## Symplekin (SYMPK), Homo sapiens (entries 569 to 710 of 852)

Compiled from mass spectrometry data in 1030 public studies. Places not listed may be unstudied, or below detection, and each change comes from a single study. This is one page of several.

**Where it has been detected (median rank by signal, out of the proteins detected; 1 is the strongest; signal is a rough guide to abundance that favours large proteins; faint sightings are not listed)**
* blood neutrophils [rank 2700 of 4300 (4 studies, 2600 to 2800)]
* brain organoids (Homo sapiens with Oropouche virus) [rank 3000 of 5200 (1 study)]
* intracellular in epithelial cells (Pseudomonas aeruginosa with Homo sapiens) [rank 2700 of 4200 (1 study)]
* iPSC-derived midbrain dopaminergic neurons [rank 3400 of 6800 (2 studies, 2600 to 4200)]
* iPSC-derived astrocytes [rank 3400 of 6800 (4 studies, 780 to 4200)]
* dermal fibroblasts [rank 3200 of 5800 (6 studies, 1900 to 4400)]
* stem cell-derived islets [rank 2900 of 4700 (1 study)]
* sperm [rank 3000 of 5000 (3 studies, 2700 to 4900)]
* monocyte-derived macrophages [rank 3200 of 5800 (4 studies, 3000 to 3700)]
* pluripotent stem cells [rank 3200 of 5600 (1 study)]
* skin fibroblasts [rank 3200 of 5700 (3 studies, 1100 to 6300)]
* AC16 cells (Homo sapiens with Severe acute respiratory syndrome coronavirus 2) [rank 2800 of 4400 (1 study)]
* nasal epithelium ALI culture [rank 2800 of 4300 (1 study)]
* iPSC-derived macrophages [rank 3600 of 7200 (2 studies, 3600 to 3700)]
* nasal epithelium ALI culture (Homo sapiens with Severe acute respiratory syndrome coronavirus 2) [rank 2800 of 4300 (1 study)]
* germinal vesicle oocytes [rank 3400 of 6000 (1 study)]
* endometrium [rank 2700 of 4000 (1 study)]
* HCC1937 cells [rank 2800 of 4100 (1 study)]
* metastatic pancreatic ductal adenocarcinoma tumor [rank 3600 of 7000 (1 study)]
* induced hepatocytes [rank 3300 of 5900 (1 study)]
* blastocyst [rank 3300 of 5800 (1 study)]
* exocrine pancreas [rank 3400 of 5800 (2 studies, 3100 to 3600)]
* transplanted colon organoids [rank 3000 of 4700 (1 study)]
* skin [rank 3000 of 4700 (1 study)]
* aortic smooth muscle cells [rank 3200 of 5300 (1 study)]
* white matter [rank 3700 of 6900 (1 study)]
* bronchial epithelial cells [rank 3400 of 5500 (1 study)]
* HEK293A cells [rank 3000 of 4400 (1 study)]
* pancreatic stroma [rank 3400 of 5300 (1 study)]
* NIH:OVCAR-3 cells [rank 3200 of 4900 (1 study)]
* bronchial epithelial cells (Homo sapiens with Severe acute respiratory syndrome coronavirus 2) [rank 3400 of 5400 (1 study)]
* SK-N-SH cells (Homo sapiens with Severe acute respiratory syndrome coronavirus 2) [rank 3200 of 4600 (1 study)]
* bronchial epithelial cells (Homo sapiens with Severe acute respiratory syndrome-related coronavirus) [rank 3500 of 5400 (1 study)]
* ES-2 cells [rank 3300 of 4800 (1 study)]
* neutrophils [rank 3400 of 5000 (1 study)]
* skin organoid epidermis [rank 4000 of 7100 (1 study)]
* VL-17A cells [rank 3700 of 6100 (1 study)]
* cultured adipocytes [rank 3700 of 6000 (1 study)]
* articular chondrocytes [rank 4100 of 7200 (1 study)]
* intestinal organoid monolayers (Homo sapiens with microbial community) [rank 3800 of 6300 (1 study)]
* microglia [rank 4100 of 7200 (1 study)]
* MFM223 and MDA-MB-231 cells [rank 4000 of 6900 (1 study)]
* PEO1 cells [rank 3900 of 6300 (1 study)]
* KURAMOCHI cells [rank 3500 of 5100 (1 study)]
* jejunal enteroids [rank 4200 of 6700 (1 study)]
* thoracic aorta [rank 4300 of 6800 (1 study)]
* prefrontal cortex [rank 4900 of 8500 (1 study)]

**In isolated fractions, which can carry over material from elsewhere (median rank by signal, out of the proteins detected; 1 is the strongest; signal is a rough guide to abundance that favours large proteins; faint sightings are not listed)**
* pancreatic cancer cell lines, nucleus [rank 130 of 2800 (1 study)]
* RPE1 cells, chromatin [rank 210 of 4600 (1 study)]
* HEK293 cells, chromatin [rank 250 of 4500 (1 study)]
* HEK293F cells, nucleus [rank 330 of 5100 (1 study)]
* Huh7 cells, nucleus [rank 310 of 4200 (1 study)]
* HAP1 cells, nucleus [rank 280 of 2400 (1 study)]
* PC-3 cells, membranes [rank 410 of 4600 (1 study)]
* U2OS cells, microtubule-enriched residue [rank 340 of 2800 (1 study)]
* KBM-7 cells, chromatin [rank 400 of 3200 (1 study)]
* K562 cells, NP-40-soluble fraction [rank 600 of 5400 (1 study)]
* REH cells, nucleus [rank 310 of 1400 (1 study)]
* naive pluripotent stem cells, chromatin [rank 620 of 5600 (1 study)]
* HEK293 cells, Sarkosyl-soluble fraction [rank 480 of 3300 (1 study)]
* HCT116 cells, nucleus [rank 540 of 3100 (4 studies, 94 to 880)]
* U2OS cells, chromatin [rank 580 of 3600 (2 studies, 420 to 750)]
* MIA PaCa-2 cells, cell surface [rank 360 of 1300 (1 study)]
* HEK293T cells, microsomes [rank 810 of 6400 (1 study)]
* rhabdomyosarcoma cells, membranes [rank 710 of 4500 (1 study)]
* AMO-1 cells, cell surface [rank 620 of 3300 (1 study)]
* HEK293T cells, extracellular vesicles [rank 520 of 2100 (2 studies, 510 to 520)]
* PC-3 cells, extracellular vesicles [rank 680 of 3600 (1 study)]
* fibroblasts, nucleus [rank 940 of 6600 (1 study)]
* fibroblasts, nucleus (Homo sapiens with Murine respirovirus) [rank 950 of 6600 (1 study)]
* HEK293T cells, FUS droplets [rank 580 of 2400 (1 study)]
* foreskin fibroblasts, nucleus [rank 820 of 4500 (1 study)]
* BEAS-2B cells, nucleus [rank 770 of 3600 (1 study)]
* HEK293 cells, nucleoplasm [rank 790 of 3700 (2 studies, 670 to 900)]
* fetal cortex cerebroids, insoluble extracellular matrix fraction [rank 670 of 2500 (1 study)]
* HEK293 cells, polysome fractions 9-10 [rank 740 of 2900 (1 study)]
* PNT2 cells, membranes [rank 750 of 3000 (1 study)]
* Jurkat cells, extracellular vesicles [rank 980 of 4600 (1 study)]
* SU-DHL-5 cells, chromatin [rank 870 of 3400 (1 study)]
* SHEP21N cells, membranes [rank 910 of 3200 (1 study)]
* kidney organoids, cellular fraction [rank 1200 of 4100 (1 study)]
* MDA-MB-231 cells, nucleus [rank 1300 of 4600 (1 study)]
* IMR-90 cells, insoluble fraction [rank 1700 of 7300 (1 study)]
* BLaER1 cells, chromatin [rank 1400 of 4800 (1 study)]

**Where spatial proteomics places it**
* nucleus [U2OS cells, NCI-H1568 cells, NCI-H1975 cells, NCI-H2009 cells, NCI-H727 cells, Flp-In 293 cells, HEK293 cells, THP-1 cells, iNeurons, CFBE41o- cells]
* nucleus, including speckles [HCC827 cells, MCF7 cells, NCI-H322 cells, U251 cells]

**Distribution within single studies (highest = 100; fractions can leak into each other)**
* Kupffer cells 100, liver sinusoidal endothelial cells 71, hepatocytes 41, hepatic stellate cells 27
* KOPN-8 cells cell surface 100, SUP-B15 cells cell surface 79, REH cells cell surface 60, BV-173 cells cell surface 56, down to TOM-1 cells cell surface 21
* A375 cells 100, RPMI-7951 cells 96, G-361 cells 91, SH-4 cells 78, down to SK-MEL-3 cells 44
* induced pluripotent stem cells 100, iPSC-derived endothelial cells 33, HUVEC 31
* HepG2 cells 100, Hep3B cells 97, PLC/PRF/5 cells 87, SNU-182 cells 86, down to SNU-387 cells 43
* NCI-H2030 cells 100, SK-MEL-2 cells 93, Jurkat cells 81, SK-MEL-147 cells 68, down to NCI-H1975 cells 42
* SW1990 cells 100, MIA PaCa-2 cells 94, AsPC-1 cells 86, HPAC cells 85, down to PANC-1 cells 53
* K562 cells 100, U2OS cells 70, Jurkat cells 66, A549 cells 61, down to GAMG cells 21

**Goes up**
* colon tumour vs non-tumour mucosa — extracellular vesicles isolated from the interstitium of human colon tissue — 2.4× (n=10)
* heat shock vs control — crude chromatin fraction of human HEK293 cells — 1.7× (n=3)
* MRPS31 knockout vs wild type — human HEK293 cells — 1.9× (n=4)
* cPDS vs untreated — human HEK293T cells — 1.5× (n=5)
* HCMV infection (72 h) vs mock, in wild-type cells — human HFF-1 foreskin fibroblasts — 1.5× (n=4)
* HCMV infection (72 h) vs mock, in ZAP knockout cells — human HFF-1 foreskin fibroblasts — 1.5× (n=4)
* iPSC 201B7 vs parental dermal fibroblasts — human induced pluripotent stem cells 201B7 vs human dermal fibroblasts HDF1388 in culture — 3.1× (n=3)
* HSV-1 (MOI 1, 5 days) vs mock infection — human iPSC-derived (KOLF2.1J) neurons differentiated for 21 days — 1.6× (n=3)
* day 7 of differentiation vs day 0 iPSCs — human Ff-I01 iPSCs differentiated into hepatocyte-like cells in 2D culture — 1.3× (n=3)
* hepatocellular carcinoma tumor vs adjacent non-tumor tissue — liver tissue from patients with hepatocellular carcinoma — 3.8× (n=124)
* lymphocyte-rich hepatocellular carcinoma vs adjacent normal tissue — formalin-fixed paraffin-embedded liver tissue from patients with hepatocellular carcinoma — 3.7× (n=13)
* MDA-MB-231 triple-negative breast cancer cells vs non-tumorigenic MCF-10A cells — human MDA-MB-231 breast cancer cells vs human MCF-10A breast epithelial cells — 1.6× (n=9)
* PRLX-93936 (500 nM, 10 h) vs DMSO — human PANC-1 pancreatic cancer cells — 1.6× (n=3)
* acinar cell carcinoma vs normal — formalin-fixed paraffin-embedded pancreas tissue from people — 1.7× (n=9)
* pancreatoblastoma vs normal — formalin-fixed paraffin-embedded pancreas tissue from people — 1.9× (n=9)
* TNF plus cycloheximide (24 h) vs before treatment — culture supernatant of human THP-1 cells — 16× (n=4)

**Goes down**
* day 120 vs day 0 of differentiation — human cerebral organoids derived from stem cells — 1.3× (n=4)
* cortical organoids (IDMA medium) vs undifferentiated iPSCs — 10-week cortical organoids differentiated from human induced pluripotent stem cells vs human induced pluripotent stem cells (UCLiOO017-A-1 line) — 1.9× (n=3)
* cortical organoids (BrainPhys medium) vs undifferentiated iPSCs — 10-week cortical organoids differentiated from human induced pluripotent stem cells vs human induced pluripotent stem cells (UCLiOO017-A-1 line) — 2.7× (n=3)
* 120 days of differentiation vs undifferentiated stem cells — human neocortex-derived neuroepithelial stem cell cultures — 1.6× (n=2)
* menadione vs untreated — human DU145 prostate cancer cells — 1.5× (n=4)
* dTAG ligand treatment vs untreated — human HCT116 cells with dTAG-tagged Symplekin — 2.4× (n=4)
* CSC-enriched spheroids in serum-free 3D culture vs adherent parental cells in serum-containing medium — human HCT116 colorectal cancer cells — 2× (n=3)
* LYSET knockout vs wild type — lysosomes purified from human HEK293T cells — 2.6× (n=3)
* HNF4A DNA-binding domain deletion vs wild type, at day 16 — immature hepatocytes (day 16 of differentiation) derived from human embryonic stem cells — 8.6× (n=4)
* ionizing radiation-induced senescence vs proliferating cells — human hTERT RPE-1 retinal pigment epithelial cells — 1.6× (n=4)
* day 10 vs day 0 of neuronal differentiation — H9 human embryonic stem cells differentiating into induced neurons by NGN2 induction — 1.3× (n=2)
* 9 days of differentiation vs undifferentiated iPSCs — human iPSC-derived NGN2-induced glial-free excitatory neurons (igNeurons) differentiated from iPSCs — 2.1× (n=3)
* day 40 neurons vs undifferentiated iPSCs — human iPSC-derived NGN2-induced glial-free excitatory neurons (igNeurons) differentiated from iPSCs — 6.9× (n=3)
* day 60 vs day 5 of maturation, wild type — human iPSC-derived cardiomyocytes — 2.4× (n=3)
* day 60 vs day 5 of maturation, cTnC D65A mutant — human iPSC-derived cardiomyocytes — 2.2× (n=3)
* iPSC-derived endothelial cells (day 21) vs undifferentiated iPSCs — human iPSC-derived endothelial cells vs human induced pluripotent stem cells — 2.8× (n=3)
* day 10 of neuronal differentiation vs undifferentiated iPSCs — human KOLF2.1J iPSCs differentiated into neurons in culture — 1.5× (n=5)
* day 14 of neuronal differentiation vs undifferentiated iPSCs — human KOLF2.1J iPSCs differentiated into neurons in culture — 1.8× (n=5)
* day 21 of neuronal differentiation vs undifferentiated iPSCs — human KOLF2.1J iPSCs differentiated into neurons in culture — 1.9× (n=5)
* day 28 of neuronal differentiation vs undifferentiated iPSCs — human KOLF2.1J iPSCs differentiated into neurons in culture — 2.6× (n=5)
* day 21 of differentiation vs day 0 iPSCs — human Ff-I01 iPSCs differentiated into hepatocyte-like cells in 2D culture — 1.5× (n=3)
* heat shock (0 h recovery) vs mock shock — NP-40-soluble proteins of human K562 cells — 1.4× (n=3)
* heat shock (1 h recovery) vs mock shock — NP-40-soluble proteins of human K562 cells — 1.4× (n=3)
* heat shock (2 h recovery) vs mock shock — NP-40-soluble proteins of human K562 cells — 1.3× (n=3)
* heat shock (3 h recovery) vs mock shock — NP-40-soluble proteins of human K562 cells — 1.3× (n=3)
* LNCaP prostate cancer cells vs benign RWPE-1 cells, both in MEM — human LNCaP prostate cancer cells vs human RWPE-1 benign prostate epithelial cells — 1.5× (n=3)
* M2 macrophages vs monocytes — monocyte-derived myeloid cells from healthy human blood donors vs monocytes from healthy human blood donors — 2.3× (n=3)
* cisplatin-resistant vs cisplatin-sensitive — human MDA-MB-231 triple-negative breast cancer cells — 1.5× (n=3)
* palbociclib (7 days) vs DMSO, in serum-containing medium — human MDA-MB-231 breast cancer cells — 1.6× (n=2)
* palbociclib (7 days) vs DMSO, serum-free medium for the last 24 h — human MDA-MB-231 breast cancer cells — 1.5× (n=3)
* palbociclib (7 days) vs DMSO — serum-free culture medium of human MDA-MB-231 breast cancer cells — 1.5× (n=3)